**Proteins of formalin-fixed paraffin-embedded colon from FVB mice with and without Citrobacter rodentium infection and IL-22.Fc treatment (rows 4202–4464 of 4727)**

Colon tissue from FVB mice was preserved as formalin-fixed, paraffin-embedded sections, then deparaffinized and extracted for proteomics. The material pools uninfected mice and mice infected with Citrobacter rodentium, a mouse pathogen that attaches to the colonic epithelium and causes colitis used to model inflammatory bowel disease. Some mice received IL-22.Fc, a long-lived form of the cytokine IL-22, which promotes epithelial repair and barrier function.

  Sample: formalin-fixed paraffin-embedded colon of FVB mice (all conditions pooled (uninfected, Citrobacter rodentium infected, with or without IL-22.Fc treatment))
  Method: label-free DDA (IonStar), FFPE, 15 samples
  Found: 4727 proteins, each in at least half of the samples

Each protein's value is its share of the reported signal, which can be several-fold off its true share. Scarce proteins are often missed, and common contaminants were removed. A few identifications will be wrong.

Symbol,Protein name,Abundance (ppm)
Sfxn5,Sideroflexin-5,3.8
Recql,ATP-dependent DNA helicase Q1,3.8
Bckdhb,"2-oxoisovalerate dehydrogenase subunit beta, mitochondrial",3.8
Ppp2r2d,Serine/threonine-protein phosphatase 2A 55 kDa regulatory subunit B delta isoform,3.8
Akap12,A-kinase anchor protein 12,3.8
Lrch3,DISP complex protein LRCH3,3.8
Arhgap26,Rho GTPase-activating protein 26,3.8
Rbpms2,RNA-binding protein with multiple splicing 2,3.8
H2-Aa,"H-2 class II histocompatibility antigen, A-F alpha chain",3.8
Tmed1,Transmembrane emp24 domain-containing protein 1,3.8
Dnaaf10,Dynein axonemal assembly factor 10,3.8
Vps18,Vacuolar protein sorting-associated protein 18 homolog,3.8
Hook3,Protein Hook homolog 3,3.8
Reep3,Receptor expression-enhancing protein 3,3.8
Ciao2a,Cytosolic iron-sulfur assembly component 2A,3.8
Pld1,Phospholipase D1,3.8
Lyve1,Lymphatic vessel endothelial hyaluronic acid receptor 1,3.8
Dmap1,DNA methyltransferase 1-associated protein 1,3.8
Fer,Tyrosine-protein kinase Fer,3.8
Cdipt,CDP-diacylglycerol--inositol 3-phosphatidyltransferase,3.7
Mrgprf,Mas-related G-protein coupled receptor member F,3.7
Smc6,Structural maintenance of chromosomes protein 6,3.7
Thoc7,THO complex subunit 7 homolog,3.7
Prc1,Protein regulator of cytokinesis 1,3.7
Slain2,SLAIN motif-containing protein 2,3.7
Lsm14b,Protein LSM14 homolog B,3.7
Nfatc2,"Nuclear factor of activated T-cells, cytoplasmic 2",3.7
Helb,DNA helicase B,3.7
Rplp1,Large ribosomal subunit protein P1,3.7
Ube4b,Ubiquitin conjugation factor E4 B,3.7
Mbd3,Methyl-CpG-binding domain protein 3,3.7
Bcs1l,Mitochondrial chaperone BCS1,3.7
Vars2,"Valine--tRNA ligase, mitochondrial",3.7
Mars2,"Methionine--tRNA ligase, mitochondrial",3.7
Katnal1,Katanin p60 ATPase-containing subunit A-like 1,3.7
Slc15a1,Solute carrier family 15 member 1,3.7
Kiaa0513,Uncharacterized protein KIAA0513,3.7
Polr2g,DNA-directed RNA polymerase II subunit RPB7,3.6
Ksr1,Kinase suppressor of Ras 1,3.6
Grtp1,Growth hormone-regulated TBC protein 1,3.6
Rfx2,DNA-binding protein RFX2,3.6
Itga9,Integrin alpha-9,3.6
Slc9a3,Sodium/hydrogen exchanger 3,3.6
Ddx52,Probable ATP-dependent RNA helicase DDX52,3.6
Kif3b,Kinesin-like protein KIF3B,3.6
Ifit3,Interferon-induced protein with tetratricopeptide repeats 3,3.6
Unc119b,Protein unc-119 homolog B,3.6
Ric8a,Chaperone Ric-8A,3.6
Pcnt,Pericentrin,3.6
Nol6,Nucleolar protein 6,3.6
Lgals8,Galectin-8,3.6
Bag5,BAG family molecular chaperone regulator 5,3.6
Dab2,Disabled homolog 2,3.6
Sfxn3,Sideroflexin-3,3.6
Naip1,Baculoviral IAP repeat-containing protein 1a,3.6
Rps19bp1,Active regulator of SIRT1,3.5
Usp8,Ubiquitin carboxyl-terminal hydrolase 8,3.5
Pgm2l1,"Glucose 1,6-bisphosphate synthase",3.5
Klhdc4,Kelch domain-containing protein 4,3.5
Slc29a1,Equilibrative nucleoside transporter 1,3.5
Thsd4,Thrombospondin type-1 domain-containing protein 4,3.5
Dnajb6,DnaJ homolog subfamily B member 6,3.5
Xpo4,Exportin-4,3.5
Tmem50b,Transmembrane protein 50B,3.5
Siae,Sialate O-acetylesterase,3.5
Sema4b,Semaphorin-4B,3.5
Rexo4,RNA exonuclease 4,3.5
Tram1,Translocating chain-associated membrane protein 1,3.5
Rtn4ip1,"NAD(P)H oxidoreductase RTN4IP1, mitochondrial",3.5
Kif2c,Kinesin-like protein KIF2C,3.5
Tsen34,tRNA-splicing endonuclease subunit Sen34,3.5
Phf23,PHD finger protein 23,3.5
Dennd2d,DENN domain-containing protein 2D,3.5
Fam83g,Protein FAM83G,3.5
Alg9,"Alpha-1,2-mannosyltransferase ALG9",3.5
Prkg1,cGMP-dependent protein kinase 1,3.5
Mad1l1,Mitotic spindle assembly checkpoint protein MAD1,3.5
Mgat1,"Alpha-1,3-mannosyl-glycoprotein 2-beta-N-acetylglucosaminyltransferase",3.5
Plbd2,Putative phospholipase B-like 2,3.5
Washc4,WASH complex subunit 4,3.4
Myo1f,Unconventional myosin-If,3.4
Enpp4,Bis(5'-adenosyl)-triphosphatase enpp4,3.4
Fmnl1,Formin-like protein 1,3.4
Evpl,Envoplakin,3.4
Ep300,Histone acetyltransferase p300,3.4
Pcbd2,Pterin-4-alpha-carbinolamine dehydratase 2,3.4
Erc1,ELKS/Rab6-interacting/CAST family member 1,3.4
Igkc,Immunoglobulin kappa constant,3.4
Rbm33,RNA-binding protein 33,3.4
Sirpa,Tyrosine-protein phosphatase non-receptor type substrate 1,3.4
Golga1,Golgin subfamily A member 1,3.4
Sestd1,SEC14 domain and spectrin repeat-containing protein 1,3.4
Utp14b,U3 small nucleolar RNA-associated protein 14 homolog B,3.4
Rnf14,E3 ubiquitin-protein ligase RNF14,3.4
Nom1,Nucleolar MIF4G domain-containing protein 1,3.4
Itgal,Integrin alpha-L,3.4
Gan,Gigaxonin,3.4
Vcpip1,Deubiquitinating protein VCPIP1,3.4
Map4k4,Mitogen-activated protein kinase kinase kinase kinase 4,3.4
Ints9,Integrator complex subunit 9,3.4
Cbl,E3 ubiquitin-protein ligase CBL,3.4
Tma7,Translation machinery-associated protein 7,3.4
Ghdc,GH3 domain-containing protein,3.4
Trim3,Tripartite motif-containing protein 3,3.4
Synj1,Synaptojanin-1,3.3
Cr1l,Complement component receptor 1-like protein,3.3
Mapkapk3,MAP kinase-activated protein kinase 3,3.3
Pi4kb,Phosphatidylinositol 4-kinase beta,3.3
Qtrt2,Queuine tRNA-ribosyltransferase accessory subunit 2,3.3
Trim72,Tripartite motif-containing protein 72,3.3
Fetub,Fetuin-B,3.3
Stom,Stomatin,3.3
Sars2,"Serine--tRNA ligase, mitochondrial",3.3
Dpep1,Dipeptidase 1,3.3
Afap1,Actin filament-associated protein 1,3.3
Defa14,Alpha-defensin 14,3.3
Csprs,Component of Sp100-rs,3.3
Sqstm1,Sequestosome-1,3.3
Ptgr2,Prostaglandin reductase 2,3.3
Lbp,Lipopolysaccharide-binding protein,3.3
Ddx20,Probable ATP-dependent RNA helicase DDX20,3.3
Tppp,Tubulin polymerization-promoting protein,3.3
Slc12a4,Solute carrier family 12 member 4,3.3
Spen,Msx2-interacting protein,3.3
Mvk,Mevalonate kinase,3.3
Cdc23,Cell division cycle protein 23 homolog,3.3
Dym,Dymeclin,3.3
Wfs1,Wolframin,3.2
Ccnt1,Cyclin-T1,3.2
Ephb4,Ephrin type-B receptor 4,3.2
Sec16b,Protein transport protein Sec16B,3.2
Selenom,Selenoprotein M,3.2
Dhx32,Putative pre-mRNA-splicing factor ATP-dependent RNA helicase DHX32,3.2
Cyth1,Cytohesin-1,3.2
Fmo5,Flavin-containing monooxygenase 5,3.2
Cfi,Complement factor I,3.2
Atg16l1,Autophagy-related protein 16-1,3.2
Rab11fip1,Rab11 family-interacting protein 1,3.2
Thada,tRNA (32-2'-O)-methyltransferase regulator THADA,3.2
Rbbp6,E3 ubiquitin-protein ligase RBBP6,3.2
Dnajc17,DnaJ homolog subfamily C member 17,3.2
Rcl1,RNA 3'-terminal phosphate cyclase-like protein,3.2
Spon1,Spondin-1,3.2
Slc35e1,Solute carrier family 35 member E1,3.2
Stn1,CST complex subunit STN1,3.2
Saa2,Serum amyloid A-2 protein,3.2
Rbm24,RNA-binding protein 24,3.2
Pik3r4,Phosphoinositide 3-kinase regulatory subunit 4,3.1
Nelfb,Negative elongation factor B,3.1
Manba,Beta-mannosidase,3.1
Ctrb1,Chymotrypsinogen B,3.1
Lgals2,Galectin-2,3.1
Prim2,DNA primase large subunit,3.1
Ppil3,Peptidyl-prolyl cis-trans isomerase-like 3,3.1
Stard9,StAR-related lipid transfer protein 9,3.1
Vps41,Vacuolar protein sorting-associated protein 41 homolog,3.1
Rbm19,Probable RNA-binding protein 19,3.1
Cela3b,Chymotrypsin-like elastase family member 3B,3.1
Angel2,Protein angel homolog 2,3.1
B4galnt4,N-acetyl-beta-glucosaminyl-glycoprotein 4-beta-N-acetylgalactosaminyltransferase 1,3.1
Ubl7,Ubiquitin-like protein 7,3.1
Scrn1,Secernin-1,3.1
Sipa1l3,Signal-induced proliferation-associated 1-like protein 3,3.1
Slc25a29,Mitochondrial basic amino acids transporter,3.1
Map6,Microtubule-associated protein 6,3.1
Tcf25,Ribosome quality control complex subunit TCF25,3.1
Diaph2,Protein diaphanous homolog 2,3.1
Map2k3,Dual specificity mitogen-activated protein kinase kinase 3,3.1
Pbld2,Phenazine biosynthesis-like domain-containing protein 2,3
Slx9,Ribosome biogenesis protein SLX9 homolog,3
Phf6,PHD finger protein 6,3
Dnaja4,DnaJ homolog subfamily A member 4,3
Tut7,Terminal uridylyltransferase 7,3
Iqsec1,IQ motif and SEC7 domain-containing protein 1,3
Ngly1,Peptide-N(4)-(N-acetyl-beta-glucosaminyl)asparagine amidase,3
Asrgl1,Isoaspartyl peptidase/L-asparaginase,3
Kif20a,Kinesin-like protein KIF20A,3
Cnot2,CCR4-NOT transcription complex subunit 2,3
Ints12,Integrator complex subunit 12,3
Tubgcp3,Gamma-tubulin complex component 3,3
Smg1,Serine/threonine-protein kinase SMG1,3
Ints8,Integrator complex subunit 8,3
Trip4,Activating signal cointegrator 1,3
Znf326,DBIRD complex subunit ZNF326,3
Polr1a,DNA-directed RNA polymerase I subunit RPA1,3
Stard5,StAR-related lipid transfer protein 5,3
Usp3,Ubiquitin carboxyl-terminal hydrolase 3,3
Max,Protein max,3
Akt2,RAC-beta serine/threonine-protein kinase,3
Pdpk1,3-phosphoinositide-dependent protein kinase 1,2.9
Baz2a,Bromodomain adjacent to zinc finger domain protein 2A,2.9
Igsf8,Immunoglobulin superfamily member 8,2.9
Fpgt,Fucose-1-phosphate guanylyltransferase,2.9
Hmgcr,3-hydroxy-3-methylglutaryl-coenzyme A reductase,2.9
Tubg2,Tubulin gamma-2 chain,2.9
Rpp25l,Ribonuclease P protein subunit p25-like protein,2.9
Ephb1,Ephrin type-B receptor 1,2.9
Akap1,"A-kinase anchor protein 1, mitochondrial",2.9
Lsm6,U6 snRNA-associated Sm-like protein LSm6,2.9
Atad2,ATPase family AAA domain-containing protein 2,2.9
Atg5,Autophagy protein 5,2.9
Shpk,Sedoheptulokinase,2.9
Prodh,"Proline dehydrogenase 1, mitochondrial",2.9
Rmdn1,Regulator of microtubule dynamics protein 1,2.8
Mdp1,Magnesium-dependent phosphatase 1,2.8
Hook1,Protein Hook homolog 1,2.8
Thumpd3,tRNA (guanine(6)-N(2))-methyltransferase THUMP3,2.8
Tbc1d1,TBC1 domain family member 1,2.8
Hgh1,Protein HGH1 homolog,2.8
Myzap,Myocardial zonula adherens protein,2.8
Rab4a,Ras-related protein Rab-4A,2.8
Gabarapl2,Gamma-aminobutyric acid receptor-associated protein-like 2,2.8
Stx6,Syntaxin-6,2.8
Chid1,Chitinase domain-containing protein 1,2.8
Ctc1,CST complex subunit CTC1,2.8
Anapc4,Anaphase-promoting complex subunit 4,2.8
Cyth3,Cytohesin-3,2.8
Ppp2r2b,Serine/threonine-protein phosphatase 2A 55 kDa regulatory subunit B beta isoform,2.8
Cdc42bpg,Serine/threonine-protein kinase MRCK gamma,2.8
Rragc,Ras-related GTP-binding protein C,2.8
Gpc1,Glypican-1,2.8
Ash2l,Set1/Ash2 histone methyltransferase complex subunit ASH2,2.8
Oxa1l,Mitochondrial inner membrane protein OXA1L,2.8
Ccdc12,Coiled-coil domain-containing protein 12,2.8
Cyp2d26,Cytochrome P450 2D26,2.8
Nudcd1,NudC domain-containing protein 1,2.7
Ifi214,Pyrin and HIN domain-containing protein 1-like,2.7
Mmp19,Matrix metalloproteinase-19,2.7
Tox4,TOX high mobility group box family member 4,2.7
Smug1,Single-strand selective monofunctional uracil DNA glycosylase,2.7
Spag7,Sperm-associated antigen 7,2.7
Nkrf,NF-kappa-B-repressing factor,2.7
Tut1,Speckle targeted PIP5K1A-regulated poly(A) polymerase,2.7
Gmpr,GMP reductase 1,2.7
Tpx2,Targeting protein for Xklp2,2.7
Faah,Fatty-acid amide hydrolase 1,2.7
Ddx54,ATP-dependent RNA helicase DDX54,2.7
Polr3e,DNA-directed RNA polymerase III subunit RPC5,2.7
Dimt1,Dimethyladenosine transferase,2.7
Ddx55,ATP-dependent RNA helicase DDX55,2.7
Ube4a,Ubiquitin conjugation factor E4 A,2.7
Rusf1,RUS family member 1,2.7
Ubqln2,Ubiquilin-2,2.7
Mtpap,"Poly(A) RNA polymerase, mitochondrial",2.7
Dffa,DNA fragmentation factor subunit alpha,2.7
Hsd17b7,3-keto-steroid reductase/17-beta-hydroxysteroid dehydrogenase 7,2.7
Arhgap5,Rho GTPase-activating protein 5,2.7
Rrp15,RRP15-like protein,2.7
Commd7,COMM domain-containing protein 7,2.7
Ints2,Integrator complex subunit 2,2.7
Ccdc66,Coiled-coil domain-containing protein 66,2.6
Riok2,Serine/threonine-protein kinase RIO2,2.6
Hint3,Adenosine 5'-monophosphoramidase HINT3,2.6
Thyn1,Thymocyte nuclear protein 1,2.6
Ndufs7,"NADH dehydrogenase [ubiquinone] iron-sulfur protein 7, mitochondrial",2.6
Dicer1,Endoribonuclease Dicer,2.6
Rab24,Ras-related protein Rab-24,2.6
Znf787,Zinc finger protein 787,2.6
Alox5,Polyunsaturated fatty acid 5-lipoxygenase,2.6
Slc38a2,Sodium-coupled neutral amino acid symporter 2,2.6
Pik3c3,Phosphatidylinositol 3-kinase catalytic subunit type 3,2.6
Hook2,Protein Hook homolog 2,2.6
Ppox,Protoporphyrinogen oxidase,2.6